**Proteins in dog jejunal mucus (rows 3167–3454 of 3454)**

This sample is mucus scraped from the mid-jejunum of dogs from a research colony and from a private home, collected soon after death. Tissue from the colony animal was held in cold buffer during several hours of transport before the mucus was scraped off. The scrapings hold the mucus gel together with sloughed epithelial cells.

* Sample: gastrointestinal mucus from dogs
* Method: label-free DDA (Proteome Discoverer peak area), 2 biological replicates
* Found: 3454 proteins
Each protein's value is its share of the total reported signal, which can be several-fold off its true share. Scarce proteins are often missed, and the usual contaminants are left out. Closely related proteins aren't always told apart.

3167. RANBP3 RAN binding protein 3 [2.4 ppm]
3168. TMEM51 Transmembrane protein 51 [2.3 ppm, seen in 1 of 2]
3169. LTF Uncharacterized protein [2.3 ppm, seen in 1 of 2]
3170. NDUFAF3 NADH:ubiquinone oxidoreductase complex assembly factor 3 [2.3 ppm, seen in 1 of 2]
3171. CHERP Calcium homeostasis endoplasmic reticulum protein [2.3 ppm]
3172. SPPL2A Signal peptide peptidase like 2A [2.3 ppm, seen in 1 of 2]
3173. SYMPK Symplekin [2.3 ppm, seen in 1 of 2]
3174. UBXN1 UBX domain protein 1 [2.3 ppm, seen in 1 of 2]
3175. ANKFY1 Ankyrin repeat and FYVE domain containing 1 [2.3 ppm, seen in 1 of 2]
3176. RNASEL Ribonuclease L [2.3 ppm]
3177. WIZ Uncharacterized protein [2.3 ppm, seen in 1 of 2]
3178. LAMTOR5 Uncharacterized protein [2.3 ppm]
3179. YIPF3 Yip1 domain family member 3 [2.3 ppm, seen in 1 of 2]
3180. SMC4 Structural maintenance of chromosomes protein [2.3 ppm, seen in 1 of 2]
3181. DHX8 DEAH-box helicase 8 [2.3 ppm, seen in 1 of 2]
3182. DDAH2 Dimethylarginine dimethylaminohydrolase 2 [2.3 ppm, seen in 1 of 2]
3183. MGAT2 Mannosyl (alpha-1,6-)-glycoprotein beta-1,2-N-acetylglucosaminyltransferase [2.3 ppm, seen in 1 of 2]
3184. TMED4 Transmembrane p24 trafficking protein 4 [2.2 ppm, seen in 1 of 2]
3185. VIPAS39 VPS33B interacting protein, apical-basolateral polarity regulator, spe-39 homolog [2.2 ppm]
3186. GAPVD1 GTPase activating protein and VPS9 domains 1 [2.2 ppm, seen in 1 of 2]
3187. LOC488622 Uncharacterized protein [2.2 ppm, seen in 1 of 2]
3188. MYOF Myoferlin [2.2 ppm, seen in 1 of 2]
3189. SLC9A3 Sodium/hydrogen exchanger [2.2 ppm, seen in 1 of 2]
3190. FRY FRY microtubule binding protein [2.2 ppm, seen in 1 of 2]
3191. VRK1 VRK serine/threonine kinase 1 [2.2 ppm]
3192. PTPN2 Tyrosine-protein phosphatase non-receptor type [2.2 ppm, seen in 1 of 2]
3193. PFKFB4 6-phosphofructo-2-kinase/fructose-2,6-biphosphatase 4 [2.2 ppm, seen in 1 of 2]
3194. TTC19 Adenosine receptor A2b [2.1 ppm]
3195. NCEH1 Neutral cholesterol ester hydrolase 1 [2.1 ppm, seen in 1 of 2]
3196. PDS5B PDS5 cohesin associated factor B [2.1 ppm]
3197. SIRT5 NAD-dependent protein deacylase sirtuin-5, mitochondrial [2.1 ppm]
3198. CLMN Calmin [2.1 ppm]
3199. NUB1 Negative regulator of ubiquitin like proteins 1 [2.1 ppm, seen in 1 of 2]
3200. RMDN2 Regulator of microtubule dynamics 2 [2.1 ppm, seen in 1 of 2]
3201. KCNAB2 Potassium voltage-gated channel subfamily A regulatory beta subunit 2 [2.1 ppm, seen in 1 of 2]
3202. PACC1 Transmembrane protein 206 [2.1 ppm, seen in 1 of 2]
3203. ENAH ENAH actin regulator [2.1 ppm, seen in 1 of 2]
3204. IGF2R Insulin like growth factor 2 receptor [2.1 ppm, seen in 1 of 2]
3205. CYP8B1 Cytochrome P450 family 8 subfamily B member 1 [2.1 ppm, seen in 1 of 2]
3206. FAM13A Family with sequence similarity 13 member A [2.1 ppm, seen in 1 of 2]
3207. CA7 Carbonic anhydrase [2.1 ppm, seen in 1 of 2]
3208. E2RBJ6 Uncharacterized protein [2.1 ppm, seen in 1 of 2]
3209. TOR1A Torsin [2.1 ppm, seen in 1 of 2]
3210. HSPB6 Heat shock protein family B (small) member 6 [2.1 ppm, seen in 1 of 2]
3211. ACAD8 Acyl-CoA dehydrogenase family member 8 [2.1 ppm, seen in 1 of 2]
3212. AGO2 Protein argonaute-2 [2 ppm, seen in 1 of 2]
3213. SART3 Spliceosome associated factor 3, U4/U6 recycling protein [2 ppm, seen in 1 of 2]
3214. USP48 Ubiquitin specific peptidase 48 [2 ppm, seen in 1 of 2]
3215. USP24 Ubiquitin specific peptidase 24 [2 ppm, seen in 1 of 2]
3216. CD58 Uncharacterized protein [2 ppm, seen in 1 of 2]
3217. MMAA Metabolism of cobalamin associated A [2 ppm, seen in 1 of 2]
3218. CNOT9 CCR4-NOT transcription complex subunit 9 [2 ppm, seen in 1 of 2]
3219. IK IK cytokine [2 ppm, seen in 1 of 2]
3220. GTPBP2 GTP binding protein 2 [2 ppm, seen in 1 of 2]
3221. TRPC5 Transient receptor potential cation channel subfamily C member 5 [2 ppm, seen in 1 of 2]
3222. STAT2 Signal transducer and activator of transcription [2 ppm, seen in 1 of 2]
3223. ABRAXAS2 Abraxas 2, BRISC complex subunit [1.9 ppm, seen in 1 of 2]
3224. RETSAT Retinol saturase [1.9 ppm, seen in 1 of 2]
3225. PTPN1 Tyrosine-protein phosphatase non-receptor type [1.9 ppm, seen in 1 of 2]
3226. HECTD3 HECT domain E3 ubiquitin protein ligase 3 [1.9 ppm, seen in 1 of 2]
3227. CUX1 Homeobox protein cut-like 1 [1.9 ppm, seen in 1 of 2]
3228. VPS26C VPS26 endosomal protein sorting factor C [1.9 ppm, seen in 1 of 2]
3229. A0A5F4CQ94 C-type lectin domain-containing protein [1.9 ppm, seen in 1 of 2]
3230. MIPEP Mitochondrial intermediate peptidase [1.9 ppm, seen in 1 of 2]
3231. CAPN5 Calpain 5 [1.9 ppm]
3232. RBM15 RNA binding motif protein 15 [1.9 ppm, seen in 1 of 2]
3233. MLPH Melanophilin [1.8 ppm, seen in 1 of 2]
3234. CEP290 Centrosomal protein 290 [1.8 ppm, seen in 1 of 2]
3235. EMD Emerin [1.8 ppm, seen in 1 of 2]
3236. INPPL1 Inositol polyphosphate phosphatase like 1 [1.8 ppm, seen in 1 of 2]
3237. MRPS25 Mitochondrial ribosomal protein S25 [1.8 ppm, seen in 1 of 2]
3238. STAMBP STAM binding protein [1.8 ppm, seen in 1 of 2]
3239. ELAC2 ElaC ribonuclease Z 2 [1.8 ppm, seen in 1 of 2]
3240. NEDD4L E3 ubiquitin-protein ligase [1.8 ppm, seen in 1 of 2]
3241. TRAPPC11 Trafficking protein particle complex 11 [1.8 ppm, seen in 1 of 2]
3242. RABL6 RAB, member RAS oncogene family like 6 [1.8 ppm, seen in 1 of 2]
3243. LZTFL1 Leucine zipper transcription factor like 1 [1.8 ppm, seen in 1 of 2]
3244. RABEP2 Rabaptin, RAB GTPase binding effector protein 2 [1.8 ppm, seen in 1 of 2]
3245. CLCC1 Chloride channel CLIC like 1 [1.8 ppm, seen in 1 of 2]
3246. FAM20B FAM20B glycosaminoglycan xylosylkinase [1.8 ppm, seen in 1 of 2]
3247. SLC22A13 Solute carrier family 22 member 13 [1.8 ppm, seen in 1 of 2]
3248. ATG16L1 Autophagy related 16 like 1 [1.7 ppm, seen in 1 of 2]
3249. ANKH ANKH inorganic pyrophosphate transport regulator [1.7 ppm, seen in 1 of 2]
3250. F6Y5M8 tRNA_edit domain-containing protein [1.7 ppm, seen in 1 of 2]
3251. EIF2B1 Eukaryotic translation initiation factor 2B subunit alpha [1.7 ppm, seen in 1 of 2]
3252. NUP37 Nucleoporin 37 [1.7 ppm, seen in 1 of 2]
3253. SARS2 AA_TRNA_LIGASE_II domain-containing protein [1.7 ppm, seen in 1 of 2]
3254. GNL1 G protein nucleolar 1 (putative) [1.7 ppm, seen in 1 of 2]
3255. ITIH1 Inter-alpha-trypsin inhibitor heavy chain 1 [1.7 ppm, seen in 1 of 2]
3256. NLRX1 NLR family member X1 [1.7 ppm, seen in 1 of 2]
3257. NUP153 Nucleoporin 153 [1.7 ppm, seen in 1 of 2]
3258. GRTP1 Growth hormone regulated TBC protein 1 [1.7 ppm, seen in 1 of 2]
3259. BCL2L1 BCL2 like 1 [1.7 ppm, seen in 1 of 2]
3260. ELP1 Elongator complex protein 1 [1.7 ppm, seen in 1 of 2]
3261. TMF1 TATA element modulatory factor 1 [1.7 ppm, seen in 1 of 2]
3262. TMEM214 Transmembrane protein 214 [1.7 ppm, seen in 1 of 2]
3263. DHX36 DEAH-box helicase 36 [1.7 ppm, seen in 1 of 2]
3264. STRN3 Striatin 3 [1.6 ppm, seen in 1 of 2]
3265. SH3GLB2 SH3 domain containing GRB2 like, endophilin B2 [1.6 ppm, seen in 1 of 2]
3266. LRRC57 Uncharacterized protein [1.6 ppm, seen in 1 of 2]
3267. SLC9A1 Sodium/hydrogen exchanger [1.6 ppm, seen in 1 of 2]
3268. TRAPPC1 Trafficking protein particle complex subunit [1.6 ppm, seen in 1 of 2]
3269. LNPEP Leucyl and cystinyl aminopeptidase [1.6 ppm]
3270. PARD3 Par-3 family cell polarity regulator [1.6 ppm, seen in 1 of 2]
3271. TUBGCP2 Gamma-tubulin complex component [1.6 ppm, seen in 1 of 2]
3272. A0A5F4D162 IRG-type G domain-containing protein [1.6 ppm, seen in 1 of 2]
3273. PRPF3 Pre-mRNA processing factor 3 [1.6 ppm, seen in 1 of 2]
3274. POLE3 DNA polymerase epsilon 3, accessory subunit [1.6 ppm, seen in 1 of 2]
3275. CD44 CD44 antigen [1.6 ppm, seen in 1 of 2]
3276. HIF1AN Hypoxia inducible factor 1 subunit alpha inhibitor [1.6 ppm, seen in 1 of 2]
3277. CDC23 Cell division cycle 23 [1.6 ppm, seen in 1 of 2]
3278. SQSTM1 Sequestosome 1 [1.6 ppm, seen in 1 of 2]
3279. ANKRD13A Ankyrin repeat domain 13A [1.6 ppm, seen in 1 of 2]
3280. CCDC186 Coiled-coil domain containing 186 [1.6 ppm, seen in 1 of 2]
3281. BCS1L BCS1 homolog, ubiquinol-cytochrome c reductase complex chaperone [1.6 ppm, seen in 1 of 2]
3282. FGGY FGGY carbohydrate kinase domain containing [1.6 ppm, seen in 1 of 2]
3283. ARHGEF12 Rho guanine nucleotide exchange factor 12 [1.6 ppm, seen in 1 of 2]
3284. EXOC5 Exocyst complex component 5 [1.5 ppm, seen in 1 of 2]
3285. TBK1 TANK binding kinase 1 [1.5 ppm, seen in 1 of 2]
3286. TAPBPL TAP binding protein like [1.5 ppm, seen in 1 of 2]
3287. C5 Complement C5 [1.5 ppm, seen in 1 of 2]
3288. MRPS2 Mitochondrial ribosomal protein S2 [1.5 ppm, seen in 1 of 2]
3289. PITPNM1 Phosphatidylinositol transfer protein membrane associated 1 [1.5 ppm, seen in 1 of 2]
3290. STRN4 Striatin 4 [1.5 ppm, seen in 1 of 2]
3291. YTHDC2 YTH domain containing 2 [1.5 ppm, seen in 1 of 2]
3292. LOC610304 Uncharacterized protein [1.5 ppm, seen in 1 of 2]
3293. RMND1 Required for meiotic nuclear division 1 homolog [1.5 ppm, seen in 1 of 2]
3294. HSD3B7 Hydroxy-delta-5-steroid dehydrogenase, 3 beta- and steroid delta-isomerase 7 [1.5 ppm, seen in 1 of 2]
3295. LEO1 LEO1 homolog, Paf1/RNA polymerase II complex component [1.5 ppm, seen in 1 of 2]
3296. CCDC88B Non-specific serine/threonine protein kinase [1.5 ppm, seen in 1 of 2]
3297. ARHGEF5 Rho guanine nucleotide exchange factor 5 [1.5 ppm, seen in 1 of 2]
3298. CARHSP1 Calcium regulated heat stable protein 1 [1.5 ppm, seen in 1 of 2]
3299. SP100 SP100 nuclear antigen [1.5 ppm, seen in 1 of 2]
3300. NIBAN1 Niban apoptosis regulator 1 [1.5 ppm, seen in 1 of 2]
3301. ARFGAP1 ADP ribosylation factor GTPase activating protein 1 [1.5 ppm, seen in 1 of 2]
3302. VPS53 VPS53 subunit of GARP complex [1.4 ppm, seen in 1 of 2]
3303. MRPS23 Mitochondrial ribosomal protein S23 [1.4 ppm, seen in 1 of 2]
3304. EML6 EMAP like 6 [1.4 ppm, seen in 1 of 2]
3305. RAD23A UV excision repair protein RAD23 [1.4 ppm, seen in 1 of 2]
3306. LOC100684769 IRG-type G domain-containing protein [1.4 ppm, seen in 1 of 2]
3307. MOCS3 Adenylyltransferase and sulfurtransferase MOCS3 [1.4 ppm, seen in 1 of 2]
3308. POGLUT1 Protein O-glucosyltransferase 1 [1.4 ppm, seen in 1 of 2]
3309. LAMB3 Laminin subunit beta 3 [1.4 ppm, seen in 1 of 2]
3310. DSTN Destrin, actin depolymerizing factor [1.4 ppm, seen in 1 of 2]
3311. UBR3 E3 ubiquitin-protein ligase [1.4 ppm, seen in 1 of 2]
3312. AARSD1 Uncharacterized protein [1.4 ppm, seen in 1 of 2]
3313. DAPK2 Death associated protein kinase 2 [1.4 ppm, seen in 1 of 2]
3314. TXNRD2 Thioredoxin reductase 2 [1.3 ppm, seen in 1 of 2]
3315. EP300 E1A binding protein p300 [1.3 ppm]
3316. DLGAP4 DLG associated protein 4 [1.3 ppm, seen in 1 of 2]
3317. ATAD2B ATPase family AAA domain containing 2B [1.3 ppm, seen in 1 of 2]
3318. MRPL33 Uncharacterized protein [1.3 ppm]
3319. SNX6 Sorting nexin [1.3 ppm, seen in 1 of 2]
3320. ZADH2 Zinc binding alcohol dehydrogenase domain containing 2 [1.3 ppm, seen in 1 of 2]
3321. FAT1 FAT atypical cadherin 1 [1.3 ppm, seen in 1 of 2]
3322. NTPCR Uncharacterized protein [1.3 ppm, seen in 1 of 2]
3323. CNOT2 CCR4-NOT transcription complex subunit 2 [1.3 ppm, seen in 1 of 2]
3324. OGT O-linked N-acetylglucosamine (GlcNAc) transferase [1.3 ppm, seen in 1 of 2]
3325. ISCA2 Fe-S_biosyn domain-containing protein [1.3 ppm, seen in 1 of 2]
3326. CERS4 Ceramide synthase 4 [1.3 ppm, seen in 1 of 2]
3327. HNF4A Hepatocyte nuclear factor 4 alpha [1.3 ppm, seen in 1 of 2]
3328. ANO9 Anoctamin [1.3 ppm, seen in 1 of 2]
3329. MYDGF Myeloid derived growth factor [1.3 ppm, seen in 1 of 2]
3330. SMPD2 Sphingomyelin phosphodiesterase 2 [1.3 ppm, seen in 1 of 2]
3331. RHPN2 Rhophilin-2 [1.3 ppm, seen in 1 of 2]
3332. RPS6KB1 Ribosomal protein S6 kinase [1.3 ppm]
3333. EXOC6B Exocyst complex component [1.2 ppm, seen in 1 of 2]
3334. THNSL1 Threonine synthase like 1 [1.2 ppm, seen in 1 of 2]
3335. OXR1 Oxidation resistance 1 [1.2 ppm, seen in 1 of 2]
3336. C12H6orf136 Chromosome 12 C6orf136 homolog [1.2 ppm, seen in 1 of 2]
3337. EFR3A EFR3 homolog A [1.2 ppm, seen in 1 of 2]
3338. PCM1 Pericentriolar material 1 [1.2 ppm, seen in 1 of 2]
3339. OXNAD1 Oxidoreductase NAD binding domain containing 1 [1.2 ppm, seen in 1 of 2]
3340. PIGO Phosphatidylinositol glycan anchor biosynthesis class O [1.2 ppm, seen in 1 of 2]
3341. TBC1D17 TBC1 domain family member 17 [1.2 ppm, seen in 1 of 2]
3342. TLE3 TLE family member 3, transcriptional corepressor [1.2 ppm, seen in 1 of 2]
3343. A0A5F4BXU9 Uncharacterized protein [1.2 ppm, seen in 1 of 2]
3344. KIAA0319L KIAA0319 like [1.2 ppm, seen in 1 of 2]
3345. DYRK1A Dual specificity tyrosine phosphorylation regulated kinase 1A [1.2 ppm, seen in 1 of 2]
3346. UFSP2 UFM1 specific peptidase 2 [1.1 ppm, seen in 1 of 2]
3347. KIAA1217 [1.1 ppm, seen in 1 of 2]
3348. DOK2 Docking protein 2 [1.1 ppm, seen in 1 of 2]
3349. INPP5K Inositol polyphosphate-5-phosphatase K [1.1 ppm]
3350. ADPRH ADP-ribosylarginine hydrolase [1.1 ppm, seen in 1 of 2]
3351. MTA1 Metastasis associated 1 [1.1 ppm, seen in 1 of 2]
3352. PURG Purine rich element binding protein G [1.1 ppm, seen in 1 of 2]
3353. TRAPPC9 Trafficking protein particle complex 9 [1.1 ppm, seen in 1 of 2]
3354. GBA2 Glucosylceramidase beta 2 [1.1 ppm, seen in 1 of 2]
3355. MAN2C1 Mannosidase alpha class 2C member 1 [1.1 ppm, seen in 1 of 2]
3356. LOC479708 Flavodoxin-like domain-containing protein [1.1 ppm, seen in 1 of 2]
3357. GAN Gigaxonin [1.1 ppm, seen in 1 of 2]
3358. HEATR5A HEAT repeat containing 5A [1.1 ppm, seen in 1 of 2]
3359. MRPL45 Tim44 domain-containing protein [1.1 ppm]
3360. TAOK2 TAO kinase 2 [1.1 ppm, seen in 1 of 2]
3361. RABEP1 Rabaptin, RAB GTPase binding effector protein 1 [1.1 ppm, seen in 1 of 2]
3362. DOP1B DOP1 leucine zipper like protein B [1.1 ppm, seen in 1 of 2]
3363. NAT10 RNA cytidine acetyltransferase [1.1 ppm, seen in 1 of 2]
3364. CASZ1 Castor zinc finger 1 [1.1 ppm, seen in 1 of 2]
3365. COG1 Component of oligomeric golgi complex 1 [1.1 ppm, seen in 1 of 2]
3366. J9P1Q6 OGFr_N domain-containing protein [1 ppm, seen in 1 of 2]
3367. DOCK10 Dedicator of cytokinesis 10 [1 ppm, seen in 1 of 2]
3368. IDO1 Indoleamine 2,3-dioxygenase 1 [1 ppm, seen in 1 of 2]
3369. TPP1 Tripeptidyl-peptidase 1 [1 ppm, seen in 1 of 2]
3370. ABHD17A Abhydrolase domain containing 17A [1 ppm, seen in 1 of 2]
3371. ACTL6B Actin like 6B [1 ppm, seen in 1 of 2]
3372. SLTM SAFB like transcription modulator [1 ppm, seen in 1 of 2]
3373. MRPL19 Mitochondrial ribosomal protein L19 [0.99 ppm, seen in 1 of 2]
3374. PARL Presenilin associated rhomboid like [0.99 ppm, seen in 1 of 2]
3375. DNAH2 Dynein axonemal heavy chain 2 [0.98 ppm, seen in 1 of 2]
3376. F1PVR5 Uncharacterized protein [0.98 ppm, seen in 1 of 2]
3377. SLC51B Solute carrier family 51 beta subunit [0.98 ppm, seen in 1 of 2]
3378. DDX58 DExD/H-box helicase 58 [0.98 ppm, seen in 1 of 2]
3379. IGFALS Insulin like growth factor binding protein acid labile subunit [0.97 ppm, seen in 1 of 2]
3380. ITM2C Integral membrane protein 2C [0.97 ppm, seen in 1 of 2]
3381. F6XPR6 THUMP domain-containing protein [0.95 ppm, seen in 1 of 2]
3382. MYH16 Masticatory myosin heavy chain 2M [0.95 ppm, seen in 1 of 2]
3383. PDP2 Pyruvate dehyrogenase phosphatase catalytic subunit 2 [0.94 ppm, seen in 1 of 2]
3384. OPTN Optineurin [0.93 ppm, seen in 1 of 2]
3385. SMARCD2 SWI/SNF related, matrix associated, actin dependent regulator of chromatin, subfamily d, member 2 [0.93 ppm, seen in 1 of 2]
3386. SMARCD1 SWI/SNF related, matrix associated, actin dependent regulator of chromatin, subfamily d, member 1 [0.93 ppm, seen in 1 of 2]
3387. FIBP FGF1 intracellular binding protein [0.93 ppm, seen in 1 of 2]
3388. WDR48 WD repeat domain 48 [0.92 ppm, seen in 1 of 2]
3389. CUZD1 CUB and zona pellucida like domains 1 [0.92 ppm, seen in 1 of 2]
3390. CSNK1G3 Casein kinase 1 gamma 3 [0.91 ppm, seen in 1 of 2]
3391. MB21D2 Mab-21 domain containing 2 [0.9 ppm, seen in 1 of 2]
3392. C1GALT1C1 C1GALT1 specific chaperone 1 [0.9 ppm, seen in 1 of 2]
3393. JAK1 Tyrosine-protein kinase [0.88 ppm, seen in 1 of 2]
3394. NEU1 Neuraminidase 1 [0.88 ppm, seen in 1 of 2]
3395. NUDT1 7,8-dihydro-8-oxoguanine triphosphatase [0.88 ppm, seen in 1 of 2]
3396. GEMIN5 Gem nuclear organelle associated protein 5 [0.87 ppm, seen in 1 of 2]
3397. STYK1 Serine/threonine/tyrosine kinase 1 [0.87 ppm, seen in 1 of 2]
3398. PLD1 Phospholipase [0.87 ppm, seen in 1 of 2]
3399. INTS4 Integrator complex subunit 4 [0.86 ppm, seen in 1 of 2]
3400. ABLIM1 Actin binding LIM protein 1 [0.85 ppm, seen in 1 of 2]
3401. BFAR Bifunctional apoptosis regulator [0.85 ppm, seen in 1 of 2]
3402. PGM2L1 Phosphoglucomutase 2 like 1 [0.85 ppm, seen in 1 of 2]
3403. DDX18 RNA helicase [0.85 ppm, seen in 1 of 2]
3404. MAP3K5 Mitogen-activated protein kinase kinase kinase 5 [0.84 ppm, seen in 1 of 2]
3405. LAMA3 Laminin subunit alpha 3 [0.84 ppm, seen in 1 of 2]
3406. USP12 Ubiquitin specific peptidase 12 [0.83 ppm, seen in 1 of 2]
3407. TBCA Tubulin-specific chaperone A [0.83 ppm, seen in 1 of 2]
3408. MIER1 MIER1 transcriptional regulator [0.82 ppm, seen in 1 of 2]
3409. ATP2C1 Calcium-transporting ATPase [0.8 ppm, seen in 1 of 2]
3410. PPP1R1B Protein phosphatase 1 regulatory inhibitor subunit 1B [0.8 ppm, seen in 1 of 2]
3411. THOC3 THO complex 3 [0.79 ppm, seen in 1 of 2]
3412. GRK2 G protein-coupled receptor kinase [0.79 ppm, seen in 1 of 2]
3413. COG8 Uncharacterized protein [0.79 ppm, seen in 1 of 2]
3414. C5orf34 Chromosome 5 open reading frame 34 [0.79 ppm, seen in 1 of 2]
3415. MCM4 DNA helicase [0.78 ppm, seen in 1 of 2]
3416. VPS33A Uncharacterized protein [0.78 ppm, seen in 1 of 2]
3417. TRAPPC6B Trafficking protein particle complex 6B [0.76 ppm, seen in 1 of 2]
3418. EEF1E1 GST C-terminal domain-containing protein [0.75 ppm, seen in 1 of 2]
3419. VRK3 VRK serine/threonine kinase 3 [0.74 ppm, seen in 1 of 2]
3420. IYD Iodotyrosine deiodinase [0.74 ppm, seen in 1 of 2]
3421. RFX1 Regulatory factor X1 [0.73 ppm, seen in 1 of 2]
3422. MRPL3 Mitochondrial ribosomal protein L3 [0.71 ppm, seen in 1 of 2]
3423. DOCK7 Dedicator of cytokinesis 7 [0.71 ppm, seen in 1 of 2]
3424. FASTKD2 FAST kinase domains 2 [0.69 ppm, seen in 1 of 2]
3425. POLR2G RNA polymerase II subunit G [0.67 ppm, seen in 1 of 2]
3426. LDLR Low density lipoprotein receptor [0.67 ppm, seen in 1 of 2]
3427. ABCF3 ATP binding cassette subfamily F member 3 [0.65 ppm, seen in 1 of 2]
3428. FLRT3 Fibronectin leucine rich transmembrane protein 3 [0.63 ppm, seen in 1 of 2]
3429. DHRS13 Flotillin [0.63 ppm, seen in 1 of 2]
3430. HPCA Hippocalcin [0.6 ppm, seen in 1 of 2]
3431. FCHSD1 FCH and double SH3 domains 1 [0.6 ppm, seen in 1 of 2]
3432. MACF1 Microtubule actin crosslinking factor 1 [0.57 ppm, seen in 1 of 2]
3433. PTPRA Protein tyrosine phosphatase receptor type A [0.57 ppm, seen in 1 of 2]
3434. PPFIA1 PTPRF interacting protein alpha 1 [0.57 ppm, seen in 1 of 2]
3435. DNAJB4 DnaJ heat shock protein family (Hsp40) member B4 [0.56 ppm, seen in 1 of 2]
3436. CCDC25 Coiled-coil domain containing 25 [0.56 ppm, seen in 1 of 2]
3437. ARIH1 RBR-type E3 ubiquitin transferase [0.56 ppm, seen in 1 of 2]
3438. FUT4 Fucosyltransferase 4 [0.55 ppm, seen in 1 of 2]
3439. PPP2R5A Serine/threonine-protein phosphatase 2A 56 kDa regulatory subunit [0.53 ppm, seen in 1 of 2]
3440. ARMH3 Armadillo like helical domain containing 3 [0.47 ppm, seen in 1 of 2]
3441. SIPA1L1 Signal induced proliferation associated 1 like 1 [0.44 ppm, seen in 1 of 2]
3442. CLASP2 Cytoplasmic linker associated protein 2 [0.44 ppm, seen in 1 of 2]
3443. NTAN1 N-terminal asparagine amidase [0.42 ppm, seen in 1 of 2]
3444. TBL1X Uncharacterized protein [0.39 ppm, seen in 1 of 2]
3445. FLOT1 Flotillin [0.39 ppm, seen in 1 of 2]
3446. MRPL13 Mitochondrial ribosomal protein L13 [0.38 ppm, seen in 1 of 2]
3447. PTGFRN Prostaglandin F2 receptor inhibitor [0.36 ppm, seen in 1 of 2]
3448. ZNF384 Zinc finger protein 384 [0.27 ppm, seen in 1 of 2]
3449. VANGL1 Vang-like protein [0.24 ppm, seen in 1 of 2]
3450. MAGED2 MAGE family member D2 [0.23 ppm, seen in 1 of 2]
3451. DHX38 DEAH-box helicase 38 [0.23 ppm, seen in 1 of 2]
3452. EEF1AKNMT Methyltransf_11 domain-containing protein [0.21 ppm, seen in 1 of 2]
3453. ATP6V0A2 V-type proton ATPase subunit a [0.19 ppm, seen in 1 of 2]
3454. F1PIN6 Calmodulin [0.16 ppm, seen in 1 of 2]